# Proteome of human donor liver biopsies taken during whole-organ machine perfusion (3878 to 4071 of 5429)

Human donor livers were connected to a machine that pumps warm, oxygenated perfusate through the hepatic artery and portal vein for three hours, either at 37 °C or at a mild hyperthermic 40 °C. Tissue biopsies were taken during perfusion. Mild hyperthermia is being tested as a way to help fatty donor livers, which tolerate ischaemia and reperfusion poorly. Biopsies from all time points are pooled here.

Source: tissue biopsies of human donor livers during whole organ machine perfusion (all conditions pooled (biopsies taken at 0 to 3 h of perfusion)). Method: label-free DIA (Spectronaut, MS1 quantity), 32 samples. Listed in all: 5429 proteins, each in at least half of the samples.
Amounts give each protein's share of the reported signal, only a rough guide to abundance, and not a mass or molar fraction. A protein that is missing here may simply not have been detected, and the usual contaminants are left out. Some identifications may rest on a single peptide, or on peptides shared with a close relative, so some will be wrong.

| Rank | Gene | Description | Share (ppm) | Seen in |
| --- | --- | --- | --- | --- |
| 3878 | GOPC | Golgi-associated PDZ and coiled-coil motif-containing protein | 8.1 | 32/32 |
| 3879 | PPP6R3 | Serine/threonine-protein phosphatase 6 regulatory subunit 3 | 8.1 | 32/32 |
| 3880 | TMEM41B | Transmembrane protein 41B | 8.1 | 23/32 |
| 3881 | RIT1 | GTP-binding protein Rit1 | 8.1 | 32/32 |
| 3882 | ASPG | 60 kDa lysophospholipase | 8.1 | 26/32 |
| 3883 | LNPEP | Leucyl-cystinyl aminopeptidase | 8.1 | 32/32 |
| 3884 | HMGCR | 3-hydroxy-3-methylglutaryl-coenzyme A reductase | 8.1 | 28/32 |
| 3885 | TAS1R3 | Taste receptor type 1 member 3 | 8.1 | 25/32 |
| 3886 | IL33 | Interleukin-33 | 8.1 | 31/32 |
| 3887 | FAM20A | Pseudokinase FAM20A | 8.1 | 32/32 |
| 3888 | ABCD4 | Lysosomal cobalamin transporter ABCD4 | 8.1 | 32/32 |
| 3889 | SCD | Stearoyl-CoA desaturase | 8.1 | 31/32 |
| 3890 | ACOT4 | Peroxisomal succinyl-coenzyme A thioesterase | 8.1 | 27/32 |
| 3891 | TMEM62 | Transmembrane protein 62 | 8.1 | 32/32 |
| 3892 | LRSAM1 | E3 ubiquitin-protein ligase LRSAM1 | 8.1 | 32/32 |
| 3893 | PAK1 | Serine/threonine-protein kinase PAK 1 | 8.1 | 32/32 |
| 3894 | S100A4 | Protein S100-A4 | 8 | 32/32 |
| 3895 | TMF1 | TATA element modulatory factor | 8 | 32/32 |
| 3896 | ZC3HC1 | Zinc finger C3HC-type protein 1 | 8 | 32/32 |
| 3897 | PLEKHA7 | Pleckstrin homology domain-containing family A member 7 | 8 | 32/32 |
| 3898 | C2CD6 | Cation channel sperm-associated targeting subunit tau | 8 | 16/32 |
| 3899 | PPP1R21 | Protein phosphatase 1 regulatory subunit 21 | 8 | 32/32 |
| 3900 | TLR3 | Toll-like receptor 3 | 8 | 25/32 |
| 3901 | TIMM13 | Mitochondrial import inner membrane translocase subunit Tim13 | 8 | 32/32 |
| 3902 | GNAQ | Guanine nucleotide-binding protein G(q) subunit alpha | 8 | 32/32 |
| 3903 | AP1S2 | AP-1 complex subunit sigma-2 | 8 | 31/32 |
| 3904 | CD40 | Tumor necrosis factor receptor superfamily member 5 | 8 | 32/32 |
| 3905 | TCIRG1 | V-type proton ATPase 116 kDa subunit a 3 | 7.9 | 32/32 |
| 3906 | TTC36 | Tetratricopeptide repeat protein 36 | 7.9 | 29/32 |
| 3907 | PARP4 | Protein mono-ADP-ribosyltransferase PARP4 | 7.9 | 32/32 |
| 3908 | SMARCD2 | SWI/SNF-related matrix-associated actin-dependent regulator of chromatin subfamily D member 2 | 7.9 | 32/32 |
| 3909 | PURB | Transcriptional regulator protein Pur-beta | 7.9 | 32/32 |
| 3910 | EPS15L1 | Epidermal growth factor receptor substrate 15-like 1 | 7.9 | 32/32 |
| 3911 | SRSF10 | Serine/arginine-rich splicing factor 10 | 7.9 | 29/32 |
| 3912 | BANF1 | Barrier-to-autointegration factor | 7.9 | 28/32 |
| 3913 | NUP88 | Nuclear pore complex protein Nup88 | 7.9 | 32/32 |
| 3914 | KIFBP | KIF-binding protein | 7.9 | 32/32 |
| 3915 | OAS1 | 2'-5'-oligoadenylate synthase 1 | 7.9 | 32/32 |
| 3916 | SLC25A26 | Mitochondrial S-adenosylmethionine carrier protein | 7.9 | 23/32 |
| 3917 | GLA | Alpha-galactosidase A | 7.9 | 32/32 |
| 3918 | EMG1 | Ribosomal RNA small subunit methyltransferase NEP1 | 7.9 | 32/32 |
| 3919 | MINPP1 | Multiple inositol polyphosphate phosphatase 1 | 7.9 | 32/32 |
| 3920 | POLR1G | DNA-directed RNA polymerase I subunit RPA34 | 7.9 | 31/32 |
| 3921 | NECTIN3 | Nectin-3 | 7.9 | 32/32 |
| 3922 | TMEM68 | DGAT1/2-independent enzyme synthesizing storage lipids | 7.8 | 31/32 |
| 3923 | SPART | Spartin | 7.8 | 32/32 |
| 3924 | PELP1 | Proline-, glutamic acid- and leucine-rich protein 1 | 7.8 | 32/32 |
| 3925 | WDR59 | GATOR2 complex protein WDR59 | 7.8 | 32/32 |
| 3926 | PTTG1IP | Pituitary tumor-transforming gene 1 protein-interacting protein | 7.8 | 32/32 |
| 3927 | GXYLT1 | Glucoside xylosyltransferase 1 | 7.8 | 32/32 |
| 3928 | MAP3K20 | Mitogen-activated protein kinase kinase kinase 20 | 7.8 | 29/32 |
| 3929 | TMEM186 | Transmembrane protein 186 | 7.8 | 32/32 |
| 3930 | PNO1 | RNA-binding protein PNO1 | 7.8 | 32/32 |
| 3931 | CLDN1 | Claudin-1 | 7.8 | 32/32 |
| 3932 | VWF | von Willebrand factor | 7.8 | 32/32 |
| 3933 | LDLR | Low-density lipoprotein receptor | 7.8 | 32/32 |
| 3934 | MAN1B1 | Endoplasmic reticulum mannosyl-oligosaccharide 1,2-alpha-mannosidase | 7.8 | 32/32 |
| 3935 | MYO5B | Unconventional myosin-Vb | 7.8 | 32/32 |
| 3936 | PEA15 | Astrocytic phosphoprotein PEA-15 | 7.8 | 32/32 |
| 3937 | TOR4A | Torsin-4A | 7.7 | 29/32 |
| 3938 | GUK1 | Guanylate kinase | 7.7 | 31/32 |
| 3939 | NIP7 | 60S ribosome subunit biogenesis protein NIP7 homolog | 7.7 | 30/32 |
| 3940 | JAK1 | Tyrosine-protein kinase JAK1 | 7.7 | 32/32 |
| 3941 | PDLIM7 | PDZ and LIM domain protein 7 | 7.7 | 31/32 |
| 3942 | BOP1 | Ribosome biogenesis protein BOP1 | 7.7 | 31/32 |
| 3943 | BAG5 | BAG family molecular chaperone regulator 5 | 7.7 | 32/32 |
| 3944 | FCGR2B | Low affinity immunoglobulin gamma Fc region receptor II-b | 7.7 | 32/32 |
| 3945 | LYRM2 | LYR motif-containing protein 2 | 7.7 | 30/32 |
| 3946 | MIF4GD | MIF4G domain-containing protein | 7.7 | 32/32 |
| 3947 | TXNDC11 | Thioredoxin domain-containing protein 11 | 7.7 | 32/32 |
| 3948 | TMEM41A | Transmembrane protein 41A | 7.7 | 31/32 |
| 3949 | ENG | Endoglin | 7.7 | 32/32 |
| 3950 | LCP2 | Lymphocyte cytosolic protein 2 | 7.7 | 30/32 |
| 3951 | APPL2 | DCC-interacting protein 13-beta | 7.7 | 32/32 |
| 3952 | MFSD3 | Major facilitator superfamily domain-containing protein 3 | 7.7 | 26/32 |
| 3953 | CMC2 | COX assembly mitochondrial protein 2 homolog | 7.7 | 32/32 |
| 3954 | MRPL30 | Large ribosomal subunit protein uL30m | 7.7 | 31/32 |
| 3955 | ABCD1 | ATP-binding cassette sub-family D member 1 | 7.7 | 32/32 |
| 3956 | FAAP20 | Fanconi anemia core complex-associated protein 20 | 7.6 | 17/32 |
| 3957 | INTS3 | Integrator complex subunit 3 | 7.6 | 32/32 |
| 3958 | ARHGEF1 | Rho guanine nucleotide exchange factor 1 | 7.6 | 32/32 |
| 3959 | MYOF | Myoferlin | 7.6 | 32/32 |
| 3960 | NMT2 | Glycylpeptide N-tetradecanoyltransferase 2 | 7.6 | 32/32 |
| 3961 | WDR81 | WD repeat-containing protein 81 | 7.6 | 32/32 |
| 3962 | HLA-C | HLA class I histocompatibility antigen, C alpha chain | 7.6 | 32/32 |
| 3963 | NRP2 | Neuropilin-2 | 7.6 | 31/32 |
| 3964 | ABCA8 | ABC-type organic anion transporter ABCA8 | 7.6 | 32/32 |
| 3965 | CCDC141 | Coiled-coil domain-containing protein 141 | 7.6 | 30/32 |
| 3966 | VPS18 | Vacuolar protein sorting-associated protein 18 homolog | 7.6 | 32/32 |
| 3967 | MRPL23 | Large ribosomal subunit protein uL23m | 7.6 | 32/32 |
| 3968 | ACSM1 | Acyl-coenzyme A synthetase ACSM1, mitochondrial | 7.5 | 28/32 |
| 3969 | TPRG1L | Tumor protein p63-regulated gene 1-like protein | 7.5 | 32/32 |
| 3970 | MAPK8 | Mitogen-activated protein kinase 8 | 7.5 | 32/32 |
| 3971 | MUL1 | Mitochondrial ubiquitin ligase activator of NFKB 1 | 7.5 | 32/32 |
| 3972 | FARP2 | FERM, ARHGEF and pleckstrin domain-containing protein 2 | 7.5 | 32/32 |
| 3973 | UNC13B | Protein unc-13 homolog B | 7.5 | 32/32 |
| 3974 | NUP98 | Nuclear pore complex protein Nup98-Nup96 | 7.5 | 32/32 |
| 3975 | TPM4 | Tropomyosin alpha-4 chain | 7.5 | 32/32 |
| 3976 | DDX41 | Probable ATP-dependent RNA helicase DDX41 | 7.5 | 31/32 |
| 3977 | MPRIP | Myosin phosphatase Rho-interacting protein | 7.5 | 32/32 |
| 3978 | UBFD1 | Ubiquitin domain-containing protein UBFD1 | 7.5 | 32/32 |
| 3979 | TDO2 | Tryptophan 2,3-dioxygenase | 7.5 | 32/32 |
| 3980 | DENND4A | C-myc promoter-binding protein | 7.5 | 26/32 |
| 3981 | LRRIQ1 | Leucine-rich repeat- and IQ domain-containing protein 1 | 7.5 | 31/32 |
| 3982 | BST1 | ADP-ribosyl cyclase/cyclic ADP-ribose hydrolase 2 | 7.5 | 32/32 |
| 3983 | ST3GAL1 | CMP-N-acetylneuraminate-beta-galactosamide-alpha-2,3-sialyltransferase 1 | 7.5 | 32/32 |
| 3984 | OMA1 | Metalloendopeptidase OMA1, mitochondrial | 7.5 | 32/32 |
| 3985 | RPP30 | Ribonuclease P protein subunit p30 | 7.4 | 32/32 |
| 3986 | MCAT | Malonyl-CoA-acyl carrier protein transacylase, mitochondrial | 7.4 | 32/32 |
| 3987 | PTPRD | Receptor-type tyrosine-protein phosphatase delta | 7.4 | 32/32 |
| 3988 | PPP4R3A | Serine/threonine-protein phosphatase 4 regulatory subunit 3A | 7.4 | 32/32 |
| 3989 | PGGHG | Protein-glucosylgalactosylhydroxylysine glucosidase | 7.4 | 29/32 |
| 3990 | CRADD | Death domain-containing protein CRADD | 7.4 | 32/32 |
| 3991 | PRUNE1 | Exopolyphosphatase PRUNE1 | 7.4 | 32/32 |
| 3992 | CREB3L3 | Cyclic AMP-responsive element-binding protein 3-like protein 3 | 7.4 | 32/32 |
| 3993 | CYTH1 | Cytohesin-1 | 7.4 | 32/32 |
| 3994 | ELMO2 | Engulfment and cell motility protein 2 | 7.4 | 32/32 |
| 3995 | STK38 | Serine/threonine-protein kinase 38 | 7.4 | 32/32 |
| 3996 | MCFD2 | Multiple coagulation factor deficiency protein 2 | 7.3 | 24/32 |
| 3997 | TMEM50B | Transmembrane protein 50B | 7.3 | 32/32 |
| 3998 | BABAM2 | BRISC and BRCA1-A complex member 2 | 7.3 | 32/32 |
| 3999 | GIT2 | ARF GTPase-activating protein GIT2 | 7.3 | 32/32 |
| 4000 | PLRG1 | Pleiotropic regulator 1 | 7.3 | 32/32 |
| 4001 | TTC4 | Tetratricopeptide repeat protein 4 | 7.3 | 32/32 |
| 4002 | EXOSC2 | Exosome complex component RRP4 | 7.3 | 32/32 |
| 4003 | HEBP2 | Heme-binding protein 2 | 7.3 | 32/32 |
| 4004 | LLGL2 | LLGL scribble cell polarity complex component 2 | 7.3 | 32/32 |
| 4005 | TRIP6 | Thyroid receptor-interacting protein 6 | 7.3 | 32/32 |
| 4006 | MRPL43 | Large ribosomal subunit protein mL43 | 7.3 | 30/32 |
| 4007 | SYNPO | Synaptopodin | 7.3 | 31/32 |
| 4008 | MSL2 | E3 ubiquitin-protein ligase MSL2 | 7.3 | 27/32 |
| 4009 | CHAMP1 | Chromosome alignment-maintaining phosphoprotein 1 | 7.2 | 32/32 |
| 4010 | CASP7 | Caspase-7 | 7.2 | 32/32 |
| 4011 | MMP9 | Matrix metalloproteinase-9 | 7.2 | 32/32 |
| 4012 | RASGRF1 | Ras-specific guanine nucleotide-releasing factor 1 | 7.2 | 30/32 |
| 4013 | DNASE1L3 | Deoxyribonuclease gamma | 7.2 | 26/32 |
| 4014 | CXorf38 | Uncharacterized protein CXorf38 | 7.2 | 30/32 |
| 4015 | APIP | Methylthioribulose-1-phosphate dehydratase | 7.2 | 30/32 |
| 4016 | SMAP1 | Stromal membrane-associated protein 1 | 7.2 | 31/32 |
| 4017 | NUCB2 | Nucleobindin-2 | 7.2 | 32/32 |
| 4018 | PIK3CA | Phosphatidylinositol 4,5-bisphosphate 3-kinase catalytic subunit alpha isoform | 7.2 | 32/32 |
| 4019 | DCAF1 | DDB1- and CUL4-associated factor 1 | 7.2 | 32/32 |
| 4020 | FADS2 | Acyl-CoA 6-desaturase | 7.1 | 29/32 |
| 4021 | IFIT3 | Interferon-induced protein with tetratricopeptide repeats 3 | 7.1 | 32/32 |
| 4022 | NTAN1 | Protein N-terminal asparagine amidohydrolase | 7.1 | 32/32 |
| 4023 | EXOC7 | Exocyst complex component 7 | 7.1 | 32/32 |
| 4024 | SERPINA6 | Corticosteroid-binding globulin | 7.1 | 32/32 |
| 4025 | PEX6 | Peroxisomal ATPase PEX6 | 7.1 | 32/32 |
| 4026 | ZFR | Zinc finger RNA-binding protein | 7.1 | 32/32 |
| 4027 | MGAT4B | Alpha-1,3-mannosyl-glycoprotein 4-beta-N-acetylglucosaminyltransferase B | 7.1 | 32/32 |
| 4028 | MRPS35 | Small ribosomal subunit protein mS35 | 7.1 | 30/32 |
| 4029 | CCDC124 | Coiled-coil domain-containing protein 124 | 7.1 | 30/32 |
| 4030 | UBR1 | E3 ubiquitin-protein ligase UBR1 | 7.1 | 32/32 |
| 4031 | DNAJC10 | DnaJ homolog subfamily C member 10 | 7.1 | 32/32 |
| 4032 | ACOT2 | Acyl-coenzyme A thioesterase 2, mitochondrial | 7.1 | 32/32 |
| 4033 | LRATD2 | Protein LRATD2 | 7 | 32/32 |
| 4034 | CYP7B1 | Cytochrome P450 7B1 | 7 | 32/32 |
| 4035 | ARRDC3 | Arrestin domain-containing protein 3 | 7 | 26/32 |
| 4036 | PAN2 | PAN2-PAN3 deadenylation complex catalytic subunit PAN2 | 7 | 32/32 |
| 4037 | C1orf141 | Uncharacterized protein C1orf141 | 7 | 26/32 |
| 4038 | KPNA2 | Importin subunit alpha-1 | 7 | 32/32 |
| 4039 | TIMM8A | Mitochondrial import inner membrane translocase subunit Tim8 A | 7 | 29/32 |
| 4040 | TBC1D13 | TBC1 domain family member 13 | 7 | 32/32 |
| 4041 | MOCS3 | Adenylyltransferase and sulfurtransferase MOCS3 | 7 | 32/32 |
| 4042 | TRIP4 | Activating signal cointegrator 1 | 7 | 32/32 |
| 4043 | UQCC3 | Ubiquinol-cytochrome-c reductase complex assembly factor 3 | 7 | 27/32 |
| 4044 | F5 | Coagulation factor V | 6.9 | 32/32 |
| 4045 | SFT2D2 | Vesicle transport protein SFT2B | 6.9 | 23/32 |
| 4046 | TBK1 | Serine/threonine-protein kinase TBK1 | 6.9 | 32/32 |
| 4047 | BTD | Biotinidase | 6.9 | 32/32 |
| 4048 | SLC38A2 | Sodium-coupled neutral amino acid symporter 2 | 6.9 | 27/32 |
| 4049 | SGPP1 | Sphingosine-1-phosphate phosphatase 1 | 6.9 | 29/32 |
| 4050 | COG3 | Conserved oligomeric Golgi complex subunit 3 | 6.9 | 32/32 |
| 4051 | MTMR12 | Myotubularin-related protein 12 | 6.9 | 32/32 |
| 4052 | LAMB1 | Laminin subunit beta-1 | 6.9 | 32/32 |
| 4053 | TAOK3 | Serine/threonine-protein kinase TAO3 | 6.9 | 32/32 |
| 4054 | POLR2H | DNA-directed RNA polymerases I, II, and III subunit RPABC3 | 6.9 | 32/32 |
| 4055 | TMEM143 | Transmembrane protein 143 | 6.9 | 32/32 |
| 4056 | NUP37 | Nucleoporin Nup37 | 6.8 | 32/32 |
| 4057 | POGLUT2 | Protein O-glucosyltransferase 2 | 6.8 | 32/32 |
| 4058 | GNPDA2 | Glucosamine-6-phosphate deaminase 2 | 6.8 | 31/32 |
| 4059 | WDR75 | WD repeat-containing protein 75 | 6.8 | 30/32 |
| 4060 | DOCK7 | Dedicator of cytokinesis protein 7 | 6.8 | 32/32 |
| 4061 | FOLH1 | Glutamate carboxypeptidase 2 | 6.8 | 32/32 |
| 4062 | SLC35F6 | Solute carrier family 35 member F6 | 6.8 | 29/32 |
| 4063 | DDX20 | Probable ATP-dependent RNA helicase DDX20 | 6.8 | 32/32 |
| 4064 | PIP4K2B | Phosphatidylinositol 5-phosphate 4-kinase type-2 beta | 6.8 | 32/32 |
| 4065 | KBTBD11 | Kelch repeat and BTB domain-containing protein 11 | 6.8 | 32/32 |
| 4066 | SUPT5H | Transcription elongation factor SPT5 | 6.8 | 32/32 |
| 4067 | KDELR1 | ER lumen protein-retaining receptor 1 | 6.8 | 30/32 |
| 4068 | LRRFIP2 | Leucine-rich repeat flightless-interacting protein 2 | 6.8 | 32/32 |
| 4069 | PCID2 | PCI domain-containing protein 2 | 6.8 | 32/32 |
| 4070 | DCTN2 | Dynactin subunit 2 | 6.8 | 32/32 |
| 4071 | ALDH1A2 | Retinal dehydrogenase 2 | 6.8 | 30/32 |